NFIA – Nuclear factor 1 A-type in Homo sapiens

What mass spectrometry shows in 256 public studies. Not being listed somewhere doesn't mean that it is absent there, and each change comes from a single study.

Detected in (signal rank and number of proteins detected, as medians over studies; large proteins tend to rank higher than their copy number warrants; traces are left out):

frontal lobe; rank 520 of 3000 (1 study)
Flp-In T-REx 293 cells; rank 1200 of 8300 (1 study)
cortical plate; rank 660 of 2600 (1 study)
BE(2)-C cells; rank 1200 of 7400 (1 study)
medulloblastoma tumor; rank 1400 of 8300 (1 study)
medulloblastoma; rank 1500 of 7700 (2 studies, 1300 to 1700)
diffuse intrinsic pontine glioma cells; rank 1000 of 3300 (1 study)
Merkel cell carcinoma xenograft tumor (Homo sapiens with Mus musculus); rank 2000 of 11000 (1 study)
cerebellum; rank 1400 of 3700 (4 studies, 1200 to 1600)
ventricular zone; rank 1200 of 2600 (1 study)
blood; rank 1500 of 3400 (1 study)
temporal artery; rank 1700 of 4200 (1 study)
pheochromocytoma cells; rank 1700 of 3600 (1 study)
D283 Med cells; rank 2700 of 9600 (1 study)
pancreas; rank 1900 of 4500 (3 studies, 1200 to 2500)
double-positive cells; rank 2200 of 5800 (1 study)
telencephalic organoids; rank 2200 of 5900 (1 study)
neural progenitor cells; rank 2200 of 5700 (1 study)
Ishikawa cells; rank 2500 of 6800 (1 study)
cartilage chondrocytes; rank 1700 of 3100 (1 study)
brain organoids (Homo sapiens with Oropouche virus); rank 2300 of 5200 (1 study)
cerebral organoids; rank 2700 of 7500 (3 studies, 2200 to 3800)
primary hepatocytes; rank 2400 of 5400 (2 studies, 2000 to 2700)
KM12L4a cells; rank 2400 of 5600 (1 study)
COR-L24 cells; rank 3000 of 8500 (1 study)
heart; rank 2100 of 4200 (1 study)
esophagus; rank 2600 of 6000 (1 study)
left ventricle; rank 2700 of 6200 (3 studies, 1900 to 3300)
liver; rank 2400 of 5000 (12 studies, middle half 2200 to 2900)
thoracic aorta; rank 2800 of 6800 (1 study)
ovarian tumor; rank 2900 of 7300 (3 studies, 1300 to 4500)
VCaP cells; rank 2800 of 6300 (2 studies, 2700 to 2800)
neurons; rank 2700 of 5800 (1 study)
Purkinje cells; rank 2000 of 3400 (1 study)
kidney; rank 2400 of 4700 (2 studies, 1300 to 3600)
endometrium; rank 2200 of 4000 (1 study)
hepatocytes; rank 2500 of 5100 (3 studies, 1600 to 3000)
imBMEP-A cells; rank 2100 of 3500 (1 study)
WaGa cells (Homo sapiens with Merkel cell polyomavirus); rank 2300 of 4000 (1 study)
patient-derived glioblastoma cells; rank 2300 of 4100 (1 study)
RKO cells; rank 2600 of 5100 (2 studies, 1100 to 4100)
NALM-6 cells; rank 3300 of 8100 (1 study)
BT-20 cells; rank 3300 of 8100 (1 study)
brain; rank 2700 of 5500 (2 studies, 2000 to 3400)
MDA-MB-468 cells; rank 3300 of 8200 (2 studies, 3100 to 3600)
LNCaP AI cells; rank 3000 of 6700 (1 study)
hematopoietic stem cells; rank 2200 of 3500 (1 study)
HT-29 cells; rank 3500 of 9100 (3 studies, 3000 to 3700)
LGG275 astrocytoma cells; rank 2700 of 5300 (1 study)
PANC-1 cells; rank 3300 of 7600 (2 studies, 2400 to 4100)
lung; rank 3300 of 7800 (2 studies, 2100 to 4600)
spleen; rank 2200 of 3200 (1 study)
occipital artery; rank 2500 of 4200 (1 study)
hippocampal graft (Homo sapiens with Mus musculus); rank 3400 of 7600 (1 study)
liver spheroids; rank 3000 of 5900 (1 study)
skin; rank 2500 of 4100 (2 studies, 1800 to 3300)
PEO1 cells; rank 3100 of 6300 (1 study)
tumor; rank 3100 of 6200 (1 study)
aortic smooth muscle cells; rank 2900 of 5300 (1 study)
SK-BR-3 cells; rank 3000 of 5700 (2 studies, 2500 to 3500)
Huh7 cells; rank 3700 of 8600 (2 studies, 3500 to 3800)
LS180 cells; rank 4200 of 11000 (1 study)
prostate cancer cells; rank 4000 of 9600 (1 study)
H4 neuroglioma cells; rank 2400 of 3500 (1 study)
MCF10A cells; rank 3400 of 6800 (4 studies, 3000 to 3600)
T47D cells; rank 3200 of 5900 (3 studies, 3000 to 4200)
patient-derived tumoroids; rank 3400 of 6600 (1 study)
cortical organoids; rank 2900 of 4900 (3 studies, 1700 to 3100)
right atrium; rank 3000 of 5200 (2 studies, 2500 to 3500)
MKL-1 cells (Homo sapiens with Merkel cell polyomavirus); rank 2600 of 3900 (1 study)
dermal microvascular endothelial cells; rank 3300 of 6500 (1 study)
adrenal gland; rank 3300 of 6300 (1 study)
SK-N-BE(2) cells; rank 3600 of 7600 (1 study)
femoral artery; rank 2600 of 3600 (1 study)
exocrine pancreas; rank 3300 of 5800 (2 studies, 2700 to 3900)
SH-SY5Y cells; rank 4000 of 8700 (7 studies, 820 to 5400)
colon organoids; rank 3700 of 7500 (1 study)
BT-474 cells; rank 3400 of 6100 (3 studies, 3300 to 3600)
stem cell-derived cardiomyocyte aggregates; rank 2700 of 4000 (1 study)
midbrain organoids; rank 3400 of 6300 (1 study)
thyroid gland; rank 2700 of 4000 (1 study)
pelvis bone marrow; rank 3200 of 5500 (1 study)
mobilized peripheral blood CD34+ cells; rank 4000 of 8300 (1 study)
GSC456 glioblastoma stem cells; rank 3700 of 7000 (1 study)
gastric cancer cell lines; rank 3800 of 7500 (1 study)
breast; rank 3600 of 6600 (2 studies, 2700 to 4500)
kidney tubulointerstitium; rank 3700 of 6800 (1 study)
kidney cortex; rank 3500 of 6200 (1 study)
HFFF-TERT fibroblasts (Homo sapiens with Vaccinia virus); rank 3800 of 7200 (1 study)
OVCAR-3 cells; rank 4200 of 8700 (2 studies, 3700 to 4600)
DLD-1 cells; rank 4300 of 8900 (3 studies, 3700 to 5500)
A673 cells; rank 3600 of 6300 (1 study)
HEK293 cells; rank 3900 of 7200 (16 studies, middle half 2800 to 4400)
differentiated neural progenitor cells; rank 3500 of 5900 (1 study)
SW480 cells; rank 4100 of 7800 (2 studies, 3700 to 4500)
pericytes; rank 3700 of 6500 (1 study)
OV231 cells; rank 3900 of 7200 (1 study)
PC-3 cells; rank 4100 of 7500 (2 studies, 3400 to 4700)
DAOY cells; rank 3900 of 7000 (1 study)
MCF-7 cells; rank 4000 of 7300 (2 studies, 3800 to 4200)
pericytes (Homo sapiens with Severe acute respiratory syndrome coronavirus 2); rank 3800 of 6500 (1 study)
U2OS cells; rank 4400 of 8700 (3 studies, 4100 to 5200)
articular chondrocytes; rank 4000 of 7200 (1 study)
NCI-H2030 cells; rank 3700 of 6200 (1 study)
Ramos cells; rank 3900 of 6800 (1 study)
left atrium; rank 3400 of 5300 (1 study)
OCI-Ly1 cells; rank 4200 of 7900 (1 study)
pericytes (Homo sapiens with Human immunodeficiency virus 1 with Severe acute respiratory syndrome coronavirus 2); rank 3800 of 6500 (1 study)
A549 cells; rank 4300 of 8200 (6 studies, 3000 to 5400)
HEK293T cells; rank 4100 of 7400 (5 studies, 2500 to 6200)
KCNR cells; rank 4500 of 8700 (1 study)
lung tumor; rank 4000 of 6800 (2 studies, 3600 to 4500)
EBC-1 cells; rank 4100 of 7100 (1 study)
UT-7 cells; rank 3800 of 5900 (1 study)
urothelial cells; rank 4300 of 7500 (1 study)
HepG2 cells; rank 4600 of 8600 (2 studies, 4200 to 5100)
myocardium; rank 3900 of 6000 (1 study)
pancreatic tumor; rank 4500 of 8200 (2 studies, 3400 to 5700)
LS174T cells; rank 3900 of 6000 (1 study)
A-498 cells; rank 4300 of 7400 (1 study)
leukemic stem/progenitor cells; rank 4500 of 7800 (1 study)
KM12 cells; rank 4100 of 6700 (1 study)
A549-hACE2 cells; rank 4100 of 6700 (1 study)
A549-hACE2 cells (Homo sapiens with Severe acute respiratory syndrome coronavirus 2); rank 4200 of 6700 (1 study)
Ewing sarcoma cells; rank 4300 of 7300 (1 study)
Mast97 cells; rank 4800 of 8700 (1 study)
bone marrow plasma cells; rank 4000 of 5900 (1 study)
urothelial cells (Homo sapiens with BK polyomavirus); rank 4500 of 7500 (1 study)
K562 cells; rank 4600 of 7900 (6 studies, 3300 to 5100)
renal proximal tubular epithelial cells (Homo sapiens with BK polyomavirus); rank 4200 of 6400 (1 study)
ARPE-19 cells; rank 4700 of 8300 (1 study)
SUM159PT cells; rank 4400 of 7200 (1 study)
1321N1 cells; rank 5500 of 11000 (1 study)
head and neck squamous cell carcinoma tumor; rank 5100 of 9200 (1 study)
organotypic epidermis; rank 4400 of 6700 (1 study)
prostate cancer organoids; rank 4500 of 7100 (1 study)
NCI-H292 cells; rank 4100 of 6000 (1 study)
KYSE-270 cells; rank 4900 of 8300 (1 study)
T-REx-293 cells; rank 5100 of 8900 (1 study)
TT cells; rank 4900 of 8100 (1 study)
HCT116 cells; rank 4800 of 7700 (6 studies, 1600 to 5800)
N/TERT-1 keratinocytes; rank 4500 of 6900 (1 study)
MFM223 and MDA-MB-231 cells; rank 4600 of 6900 (1 study)
T-ALL cells; rank 4800 of 7500 (1 study)
mesenchymal stem cells; rank 4400 of 6300 (1 study)
SW1463 cells; rank 5200 of 8600 (1 study)
skin tumor; rank 4500 of 6500 (1 study)
colorectal tumor; rank 5000 of 8000 (2 studies, 3200 to 6900)
A549 cells (Homo sapiens with Influenza A virus); rank 5300 of 8800 (2 studies, 5100 to 5400)
transplanted colon organoids; rank 4600 of 6700 (1 study)
HFFF-TERT fibroblasts (Homo sapiens with Human betaherpesvirus 5); rank 4700 of 7000 (2 studies, 4200 to 5300)
cultured breast cell line; rank 4700 of 6900 (1 study)
NCI-H929 cells; rank 5200 of 8500 (1 study)
iPSC-derived retinal pigment epithelium; rank 5000 of 7600 (1 study)
PSN1 cells; rank 5400 of 8900 (1 study)
LNCaP cells; rank 4700 of 6700 (3 studies, 3400 to 5000)
LP-1 cells; rank 5200 of 8100 (1 study)
GAMG cells; rank 5000 of 7400 (1 study)
OPM-2 cells; rank 5300 of 8100 (1 study)
MEG-01 cells; rank 5100 of 7400 (1 study)
U-87 MG cells; rank 5100 of 7400 (1 study)
iPSC-derived neural cells; rank 5400 of 8300 (1 study)
renal proximal tubular epithelial cells; rank 5200 of 7500 (1 study)

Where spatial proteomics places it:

nucleus; NCI-H1568 cells, NCI-H1975 cells, NCI-H2009 cells, NCI-H727 cells, liver, HEK293 cells, SGBS preadipocytes
nucleosol; HCC827 cells, NCI-H322 cells

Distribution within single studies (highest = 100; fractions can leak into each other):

autonomic ganglia cancer cell lines 100, prostate cancer cell lines 97, bone cancer cell lines 78, upper aerodigestive tract cancer cell lines 56, down to central nervous system cancer cell lines 15
HCC70 cells 100, SK-BR-3 cells 83, HCC1569 cells 51, HCC1937 cells 50, down to MCF7 cells 19
T47D cells 100, HCC1419 cells 46, BT-20 cells 46, HCC1143 cells 44, down to CAL-51 cells 14
MDA-MB-453 cells 100, SUM185PE cells 63, HCC1937 cells 40, MDA-MB-468 cells 35, down to BT-549 cells 11
NALM-6 cells 100, HAL-01 cells 74, RPMI-8402 cells 67, MN-60 cells 49, down to MHH-CALL-2 cells 6
COR-L24 cells 100, TT cells 33, KYSE-270 cells 31, SU.86.86 cells 11
SK-N-AS cells 100, CAL-33 cells 62, HEK293T cells 27, Jurkat cells 19
stromal vascular fraction 100, white adipose tissue 48, adipocytes 31
SNU-387 cells 100, SNU-182 cells 30, PH5CH hepatocytes 28, HuH-1 cells 26, down to PLC/PRF/5 cells 4
SNU-387 cells 100, PH5CH-LTm cells 59, PH5CM-LTb1 cells 54, SNU-182 cells 30, down to PLC/PRF/5 cells 4

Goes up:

osteogenic induction for 14 days vs growth medium (day 0), mock control cells, in human ASC/TERT1 adipose-derived mesenchymal stem cells carrying an empty vector: 2.6× (n=3)
osteogenic induction for 14 days vs growth medium (day 0), control shRNA cells, in human ASC/TERT1 adipose-derived mesenchymal stem cells carrying a control shRNA vector: 3.2× (n=3)
day 70 vs day 0 of differentiation, in human cerebral organoids derived from stem cells: 1.7× (n=4)
day 120 vs day 0 of differentiation, in human cerebral organoids derived from stem cells: 2× (n=4)
doxycycline-induced EWSR1-FLI1 knockdown vs untreated, in human CHLA-10 Ewing sarcoma cells with doxycycline-inducible EWSR1-FLI1 shRNA: 1.9× (n=3)
doxycycline-induced EWSR1-ERG knockdown vs untreated, in human CHLA-25 Ewing sarcoma cells with doxycycline-inducible EWSR1-ERG shRNA: 2× (n=3)
cortical organoids (IDMA medium) vs undifferentiated iPSCs, in 10-week cortical organoids differentiated from human induced pluripotent stem cells vs human induced pluripotent stem cells (UCLiOO017-A-1 line): quantified only in IDMA organoid (n=3)
cortical organoids (BrainPhys medium) vs undifferentiated iPSCs, in 10-week cortical organoids differentiated from human induced pluripotent stem cells vs human induced pluripotent stem cells (UCLiOO017-A-1 line): quantified only in BrainPhys organoid (n=3)
doxycycline-induced EWSR1-FLI1 knockdown vs untreated, in human EW-1 Ewing sarcoma cells with doxycycline-inducible EWSR1-FLI1 shRNA: 1.8× (n=3)
doxycycline-induced EWSR1-FLI1 knockdown vs untreated, in human EW-22 Ewing sarcoma cells with doxycycline-inducible EWSR1-FLI1 shRNA: 1.9× (n=3)
STIL vs FOXJ1-negative epithelium, in laser-microdissected epithelial cells from human fallopian tube lesions and high-grade serous carcinoma: 1.7× (n=8)
day 11 vs day 7 of culture, in human hematopoietic stem cells cultured ex vivo: 2.5× (n=4)
day 60 vs day 5 of maturation, wild type, in human iPSC-derived cardiomyocytes: 6.3× (n=3)
day 60 vs day 5 of maturation, cTnC D65A mutant, in human iPSC-derived cardiomyocytes: quantified only in D65A day 60 flat (n=3)
passage 0 vs day 17 of differentiation, in human induced pluripotent stem cells differentiated into keratinocytes in culture: 10× (n=5)
day 34 vs day 22 of differentiation, in kidney organoids differentiated from human induced pluripotent stem cells: 7.3× (n=3)
cisplatin-resistant vs cisplatin-sensitive, in human MDA-MB-231 triple-negative breast cancer cells: 1.8× (n=3)
hypoxia (1% O2, 24 h) vs normoxia (20% O2, 24 h), in primary proximal tubular epithelial cells cultured from human kidney: 1.3× (n=3)
differentiated vs undifferentiated, wild type, in human SH-SY5Y neuroblastoma cells: 1.5× (n=3)
day 60 vs day 40, in intact dorsal forebrain-enriched telencephalic organoids grown from human H9 embryonic stem cells: 1.4× (n=3)
reconditioning with whole blood vs decellularized, in tissue-engineered human veins: 1.4× (n=15)

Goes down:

22Rv1 prostate cancer cells vs benign RWPE-1 cells, both in MEM, in human 22Rv1 prostate cancer cells vs human RWPE-1 benign prostate epithelial cells: 2.6× (n=3)
bleomycin (60 ug/mL, 72 h) vs DMSO control, in human A549 lung adenocarcinoma cells: 1.6× (n=5)
adrenocortical tumour vs normal adrenal tissue, in adrenal gland tissue from children: 1.7× (n=32)
EBV infection (4 days) vs uninfected, in primary B cells isolated from human peripheral blood and cultured: 1.5× (n=3)
EBV infection (7 days) vs uninfected, in primary B cells isolated from human peripheral blood and cultured: 1.6× (n=3)
toxic epidermal necrolysis vs healthy skin, in pan-cytokeratin-positive keratinocytes laser-microdissected from FFPE skin biopsies of people: 3× (n=5)
KRAS G12D vs wild-type KRAS expression, in human HEK293 Flp-In T-REx cells with tetracycline-induced KRAS-APEX2 fusion: 1.7× (n=3)
MG132 vs DMSO in complete medium, in human HEK293T cells: 1.8× (n=4)
iPSC 201B7 vs parental dermal fibroblasts, in human induced pluripotent stem cells 201B7 vs human dermal fibroblasts HDF1388 in culture: quantified only in Fibroblasts (n=3)
imatinib-resistant ImR vs parental K562, both drug-free, in human K562 chronic myeloid leukemia cells and their imatinib-resistant derivative ImR: 1.6× (n=4)
LNCaP prostate cancer cells vs benign RWPE-1 cells, both in MEM, in human LNCaP prostate cancer cells vs human RWPE-1 benign prostate epithelial cells: 2× (n=3)
10 nM R1881 vs ethanol vehicle, in human LNCaP cells grown in charcoal-stripped serum medium: 1.8× (n=3)
long-term estrogen-deprived (LTED) cells in their own estrogen-free medium vs parental cells in normal medium, in human MCF7 breast cancer cells: 2.2× (n=3)
palbociclib (7 days) vs DMSO, in serum-containing medium, in human MDA-MB-231 breast cancer cells: 1.5× (n=2)
palbociclib (7 days) vs DMSO, serum-free medium for the last 24 h, in human MDA-MB-231 breast cancer cells: 1.4× (n=3)
DOT1L inhibitor vs DMSO, in human OCI-Ly8 diffuse large B cell lymphoma cells: 1.5× (n=4)
PC3 prostate cancer cells vs benign RWPE-1 cells, both in MEM, in human PC3 prostate cancer cells vs human RWPE-1 benign prostate epithelial cells: 2.3× (n=3)
signet ring carcinoma cells vs non-cancerous epithelial cells, in laser-microdissected cells from formalin-fixed prostate tissue of a patient with signet ring cell carcinoma: 3.1× (n=3)
10 µM TBBPA vs DMSO (8 days), in in vitro differentiated human SGBS adipocytes: 2.2× (n=4)
10 µM TBBPS vs DMSO (8 days), in in vitro differentiated human SGBS adipocytes: 1.5× (n=4)
10 µM TCBPA vs DMSO (8 days), in in vitro differentiated human SGBS adipocytes: 1.7× (n=4)
day 90 vs day 60, in intact dorsal forebrain-enriched telencephalic organoids grown from human H9 embryonic stem cells: 1.3× (n=3)
TBXT-inhibiting DARPin D4 vs control DARPin E3_5, both with IGFBP3 knockout, in human UM-Chor1 chordoma cells expressing Cas9: quantified only in IGFBP3 KO (n=3)

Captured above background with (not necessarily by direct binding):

BirA*-ARGLU1 pull-down vs BirA* alone, both vehicle-treated, in BioID streptavidin pull-downs of BirA*-ARGLU1 from human Flp-In T-REx 293 cells vs streptavidin pull-downs of BirA* control from human Flp-In T-REx 293 cells: 20× (n=2)
BirA*-ALKBH5 pull-down vs BirA* alone, in streptavidin BioID pull-downs from human HEK293 T-REx Flp-In cells: 2.8× (n=3)
EYA4-APEX vs cytosolic APEX, in APEX proximity-labelling streptavidin pull-downs from human HEK293 cells expressing mu-opioid receptor: 4.7× (n=3)
EHMT2-BirA*Flag pull-down vs BirA*Flag alone, in streptavidin pull-downs from human HEK293 cells: quantified only in EHMT2 BioID (n=3)
BirA*Flag-tLT330 pull-down vs BirA*Flag alone, in streptavidin pull-downs from human HEK293 cells: 3× (n=3)
BirA-RAD18 vs BirA control, both UV-exposed with biotin, in streptavidin pull-downs from human HEK-293 cells expressing AP-ubiquitin and BirA constructs: 2.2× (n=3)
LYN-miniTurbo pull-down vs GFP-miniTurbo, both DMSO, in streptavidin pull-downs of miniTurbo proximity labelling in human Flp-In T-REx 293 cells: 4.5× (n=3)
BirA*-PHF21A pull-down vs BirA*-NLS, in streptavidin pull-downs from human HEK293T cells transiently expressing BirA* fusion proteins: 4.1× (n=3)
N-terminal BirA-PAX3-FOXO1 proximity labelling vs BirA alone, in streptavidin pull-downs of biotinylated proteins from human HEK293T cells: 9.9× (n=4)
C-terminal BirA-PAX3-FOXO1 proximity labelling vs BirA alone, in streptavidin pull-downs of biotinylated proteins from human HEK293T cells: 9.5× (n=4)
TRMT112-BirA* pull-down vs eGFP-BirA*, in BioID streptavidin pull-downs from human HEK293T cells: quantified only in TRMT112 WT (n=5)
Flag-YTHDC1 pull-down vs empty vector pull-down, in anti-FLAG pull-downs from human HEK293T cells: quantified only in YTHDC1 WT (n=3)
FOXA1-BioID vs GFP-BioID, in streptavidin pull-downs of BioID fusions from human LNCaP cells: 3.4× (n=3)

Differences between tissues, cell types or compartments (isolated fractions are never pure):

primary adipocytes vs stromal vascular fraction, in Homo sapiens: 3.2× lower (n=7)
nucleus vs cytosol, resting cells, in Homo sapiens CD4+ T cells: 6.5× higher (n=3)
cortical plate vs ventricular zone, in microdissected layers of human developing neocortex: 2.2× higher (n=4, technical repeats)
hepatic stellate cells vs hepatocytes, in Homo sapiens: quantified only in Hepatocytes (n=3)
HT-29 cells vs iPSCs, in Homo sapiens: 7.3× higher (n=3)
hSYN1::dTomato+ neurons vs SOX2::EGFP+ progenitors at day 90, in Homo sapiens: 1.4× lower (n=3)
hSYN1::dTomato+ neurons vs SOX2::EGFP+ progenitors at day 120, in Homo sapiens: 1.8× lower (n=3)
whole adipose tissue vs stromal vascular fraction, in Homo sapiens: 1.9× lower (n=7)

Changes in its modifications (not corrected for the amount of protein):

K276 acetylation (Q12857): HDAC2 knockout with catalytically inactive HDAC2 vs wild type, in human HAP1 cells: 2.1× higher (n=3)
K276 acetylation (Q12857): HDAC3 knockout with catalytically inactive HDAC3 vs wild type, in human HAP1 cells: 2.2× lower (n=3)
S258 phosphorylation (Q12857): 10% serum (10 min) vs untreated, in human HaCaT cells: 1.8× lower (n=4)
S258 phosphorylation (Q12857): 2 µM rosiglitazone vs solvent control, in differentiated human SGBS adipocytes at day 12: 2.3× higher (n=4)
S265 phosphorylation (Q12857): 10% serum (10 min) vs untreated, in human ML-1 cells: 4.2× higher (n=4)
S268 phosphorylation (Q12857): 30 min anti-IgM stimulation vs unstimulated, both with DMSO solvent, in human BL-2 Burkitt lymphoma cells: 1.7× higher (n=2)
S268 phosphorylation (Q12857): 10% serum (10 min) vs untreated, in human ML-1 cells: 63× higher (n=4)
S274 phosphorylation (Q12857): 30 min anti-IgM stimulation vs unstimulated, both with DMSO solvent, in human BL-2 Burkitt lymphoma cells: 1.6× higher (n=2)
S280 phosphorylation (Q12857): 30 min anti-IgM stimulation vs unstimulated, both with DMSO solvent, in human BL-2 Burkitt lymphoma cells: 1.8× higher (n=2)
S280 phosphorylation (Q12857): 10% serum (10 min) vs untreated, in human BT-474 cells: 53× higher (n=4)
S280 phosphorylation (Q12857): 10% serum (10 min) vs untreated, in human cardiac myocytes (HCM) in culture: 23× higher (n=4)
S280 phosphorylation (Q12857): 10% serum (10 min) vs untreated, in human DLD-1 cells: 12× higher (n=4)
S287 phosphorylation (Q12857): 30 min anti-IgM stimulation vs unstimulated, both with DMSO solvent, in human BL-2 Burkitt lymphoma cells: 1.5× lower (n=2)
S287 phosphorylation (Q12857): cisplatin for 24 h vs untreated, V5-CT45 cells, in human OVCAR5 ovarian cancer cells: 2.8× higher (n=4)
S287 phosphorylation (Q12857): DYRK1B-SFB overexpression (doxycycline, 36 h) vs DYRK1B control line, in human RPE1 epithelial cells: 1.4× lower (n=2)
S287 phosphorylation (Q12857): 2 µM rosiglitazone vs solvent control, in differentiated human SGBS adipocytes at day 12: 2.2× higher (n=4)
S300 phosphorylation (Q12857): 10% serum (10 min) vs untreated, in human cardiac myocytes (HCM) in culture: 2.3× lower (n=4)
S300 phosphorylation (Q12857): differentiated adipocytes (solvent) vs preadipocytes, in differentiated human SGBS adipocytes at day 12 vs human SGBS preadipocytes: 7.9× higher (n=4)
S319 phosphorylation (Q12857): 10% serum (10 min) vs untreated, in human cardiac myocytes (HCM) in culture: 2.2× higher (n=4)
S319 phosphorylation (Q12857): 10% serum (10 min) vs untreated, in human DLD-1 cells: 2× higher (n=4)
S319 phosphorylation (Q12857): 10% serum (10 min) vs untreated, in human ML-1 cells: 1.7× higher (n=4)
S319 phosphorylation (Q12857): SCF (8 min) vs untreated, in human skin-derived mast cells cultured from skin: 5.3× higher (n=3)
S319 phosphorylation (Q12857): SCF (30 min) vs untreated, in human skin-derived mast cells cultured from skin: 3.8× higher (n=3)
S319 phosphorylation (Q12857): SCF (8 min) vs untreated, in human skin-derived mast cells cultured from foreskin tissue: 5.3× higher (n=3)
S319 phosphorylation (Q12857): SCF (30 min) vs untreated, in human skin-derived mast cells cultured from foreskin tissue: 3.8× higher (n=3)
S360 phosphorylation (Q12857): 10% serum (10 min) vs untreated, in human cardiac myocytes (HCM) in culture: 85× lower (n=4)
S360 phosphorylation (Q12857): 10% serum (10 min) vs untreated, in human DLD-1 cells: 68× lower (n=4)
S360 phosphorylation (Q12857): 10% serum (10 min) vs untreated, in human ML-1 cells: 63× lower (n=4)
S373 phosphorylation (Q12857): 10% serum (10 min) vs untreated, in human cardiac myocytes (HCM) in culture: 4× higher (n=4)
S373 phosphorylation (Q12857): 10% serum (10 min) vs untreated, in human DLD-1 cells: 220× higher (n=4)
T272 phosphorylation (Q12857): vvDD-IL2 vaccinia virus infection vs mock, in human PANC-1 pancreatic carcinoma cells: 2.2× higher (n=4)